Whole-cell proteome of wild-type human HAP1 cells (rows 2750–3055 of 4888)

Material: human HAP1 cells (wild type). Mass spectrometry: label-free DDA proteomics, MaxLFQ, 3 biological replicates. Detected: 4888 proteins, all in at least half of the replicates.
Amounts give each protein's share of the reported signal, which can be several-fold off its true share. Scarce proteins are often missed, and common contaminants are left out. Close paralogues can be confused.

gene,abundance (ppm),seen in
MRPL37,39,3/3
BCKDHA,39,3/3
PRPSAP1,39,3/3
HMGCL,39,3/3
COQ6,39,3/3
MAN2B1,39,3/3
TWSG1,39,3/3
STK24,39,3/3
MTA3,39,3/3
TTF2,39,3/3
EXOSC1,39,3/3
MED18,39,3/3
BUD23,38,3/3
SURF4,38,3/3
NFYB,38,2/3
DCTN4,38,3/3
NCBP3,38,3/3
L3HYPDH,38,3/3
NOP14,38,3/3
NAGK,38,3/3
CBLL1,38,3/3
TOX4,38,3/3
PAXX,38,3/3
LYRM7,38,3/3
SREK1,38,3/3
PAK1,38,3/3
RSL24D1,38,3/3
ARAP1,38,3/3
PKN2,38,3/3
SMCHD1,38,3/3
SMN1,38,3/3
PINX1,38,3/3
GMNN,38,3/3
VPS18,38,3/3
COA7,38,3/3
MAIP1,38,3/3
LRP1,38,2/3
FAIM,38,3/3
MTCL2,38,2/3
GEMIN2,38,3/3
RAB18,38,3/3
NDC80,38,3/3
EEF2K,38,3/3
ARK2N,37,3/3
UBE4A,37,3/3
GNA11,37,3/3
TRIP10,37,3/3
WDR33,37,3/3
ARL6IP5,37,3/3
REEP5,37,2/3
TBC1D9B,37,3/3
SEC61G,37,3/3
XRN1,37,3/3
SEC24A,37,3/3
WASHC5,37,3/3
ALDH5A1,37,3/3
GSK3A,37,3/3
ARFGAP1,37,3/3
CHAF1A,37,3/3
SYPL1,37,3/3
OSBPL11,37,3/3
NXT1,37,3/3
URM1,37,3/3
TRNT1,37,3/3
CPOX,37,3/3
GTF2B,37,3/3
NVL,37,3/3
TMED7,37,3/3
RBBP6,37,3/3
METTL5,37,3/3
FECH,37,3/3
HIKESHI,37,3/3
SSU72,37,3/3
CHMP2B,37,3/3
GON7,37,3/3
NHERF2,37,3/3
RABEP1,37,3/3
CMC2,37,3/3
SSBP3,37,3/3
LANCL2,37,3/3
RING1,37,3/3
YTHDF1,37,2/3
TRMT1L,37,3/3
MINPP1,37,3/3
DVL2,37,3/3
LLPH,37,3/3
YARS2,37,3/3
PRC1,37,3/3
COQ9,37,3/3
CWC22,37,3/3
EEFSEC,37,3/3
CNOT10,37,3/3
ASCC3,37,3/3
POLR1E,36,3/3
ESYT1,36,3/3
GLUD2,36,2/3
UTP6,36,3/3
CERT1,36,3/3
HSD17B12,36,3/3
ATAD3B,36,3/3
CTSL,36,3/3
COPS8,36,3/3
SMARCAD1,36,3/3
BOLA3,36,3/3
TOMM70,36,3/3
RIOX1,36,3/3
COA4,36,3/3
BLTP3A,36,3/3
ITPK1,36,3/3
DCTN5,36,3/3
MRFAP1,36,3/3
PLS1,36,3/3
KRI1,36,3/3
GCFC2,36,3/3
AKT1S1,36,3/3
TMED2,36,3/3
FDFT1,36,3/3
HEBP1,36,3/3
LIN28B,36,3/3
ERMN,36,3/3
FCF1,36,3/3
PUM3,36,3/3
CDC123,36,3/3
PPP2R5C,36,3/3
WIPF3,36,3/3
PSMG3,36,3/3
RSRC1,36,3/3
HSD17B7,36,3/3
BUD13,36,3/3
CUL4A,36,3/3
GNE,36,3/3
TMEM106B,36,3/3
GBE1,36,3/3
SPR,36,3/3
CDK16,36,3/3
UTP4,36,3/3
POLR2I,36,3/3
SETD7,35,3/3
UBE2Z,35,2/3
F11R,35,3/3
ATP2B4,35,3/3
CPSF4,35,3/3
COMMD3,35,3/3
SRP19,35,3/3
CMC1,35,3/3
POGLUT2,35,3/3
UTP3,35,3/3
AVL9,35,3/3
CWF19L1,35,3/3
CCDC97,35,3/3
FAM114A2,35,3/3
DERPC,35,3/3
MRPS7,35,3/3
MTPAP,35,3/3
DOHH,35,3/3
MIF4GD,35,3/3
LPP,35,3/3
HMOX2,35,3/3
ZMYM3,35,3/3
SCPEP1,35,3/3
TOMM22,35,3/3
THOC7,35,3/3
ASCC1,35,3/3
HTT,35,3/3
APMAP,35,3/3
THOC5,35,3/3
ADPGK,35,3/3
TIA1,35,3/3
DIS3,35,3/3
MRPS10,35,3/3
FNTB,35,3/3
DIP2B,35,3/3
IVD,35,3/3
GINS4,35,3/3
PLXNB2,35,3/3
LARP4,35,3/3
HSP90AA4P,35,3/3
MRPS34,35,3/3
MECR,35,3/3
RBMXL1,35,3/3
TASOR,35,3/3
UACA,35,3/3
NDUFA9,35,3/3
ZNF609,35,3/3
ZMYM4,35,3/3
MPHOSPH6,34,3/3
CIAO2A,34,3/3
OSBPL9,34,3/3
HCCS,34,3/3
NCAPH2,34,3/3
PDZD11,34,3/3
RRAS2,34,3/3
MRPL53,34,3/3
AKAP1,34,3/3
NDE1,34,3/3
SMARCD1,34,3/3
LRWD1,34,3/3
ACSL4,34,3/3
ARFGAP3,34,3/3
GGA1,34,3/3
GIT1,34,3/3
PDK3,34,3/3
ASAH1,34,3/3
MMAB,34,3/3
CENPH,34,3/3
MED4,34,3/3
INTS14,34,3/3
PMS1,34,3/3
MRPS6,34,3/3
UBE2Q1,34,3/3
ACTR10,34,3/3
VASP,34,3/3
SORT1,34,3/3
TERF2IP,34,3/3
HNMT,34,3/3
ACP2,34,3/3
KRR1,34,3/3
HLA-C,34,3/3
GRK2,34,3/3
PIH1D1,34,3/3
ZMYM2,34,3/3
RIMOC1,34,3/3
FTSJ1,34,3/3
SUZ12,34,3/3
NCDN,34,3/3
PALS2,34,3/3
ABCF3,34,3/3
MTMR9,34,3/3
PLD3,33,3/3
MRPL49,33,3/3
MED17,33,3/3
MED24,33,3/3
MGME1,33,3/3
NEDD4L,33,3/3
POLR3A,33,3/3
TRIM2,33,3/3
FBLIM1,33,3/3
GPCPD1,33,3/3
GOLGA3,33,3/3
POLR1D,33,3/3
HAUS4,33,3/3
PIK3C2A,33,3/3
MYO9B,33,3/3
CDC73,33,3/3
ARHGEF2,33,3/3
VAMP7,33,3/3
SAP130,33,3/3
LSM4,33,3/3
MYO18B,33,2/3
NELFE,33,3/3
ACADSB,33,3/3
MAP1A,33,3/3
MDC1,33,3/3
REXO4,33,3/3
NUDT9,33,3/3
GNB4,33,3/3
DNAH5,33,3/3
KIF4A,33,3/3
CDK7,33,3/3
TAF6,33,3/3
RER1,33,3/3
SKA1,33,3/3
CHID1,33,3/3
LSR,33,3/3
NACC1,33,3/3
DHX30,33,3/3
EXOC7,33,3/3
CDC42EP1,33,3/3
NEK7,33,3/3
YJU2,33,3/3
SRPRB,32,3/3
THOC6,32,3/3
MASTL,32,3/3
FKBP15,32,3/3
ILK,32,3/3
FTH1,32,3/3
RAB5B,32,3/3
TIPIN,32,3/3
USP11,32,3/3
MTHFS,32,3/3
NARS2,32,3/3
TRIP12,32,3/3
DENND4C,32,3/3
NF1,32,3/3
GTF3C2,32,3/3
TOE1,32,3/3
CDC27,32,3/3
CYFIP2,32,3/3
COMMD4,32,3/3
PHKG2,32,3/3
MVK,32,3/3
MTOR,32,3/3
HOOK3,32,3/3
WASHC3,32,3/3
IMP3,32,3/3
SRGAP2,32,3/3
GLMN,32,3/3
CHEK2,32,3/3
SCYL2,32,3/3
VPS36,32,3/3
COA6,32,3/3
SMARCA1,32,3/3
LIG3,32,3/3
CASP8,32,3/3
ZNF385B,32,3/3
EXOC6,32,3/3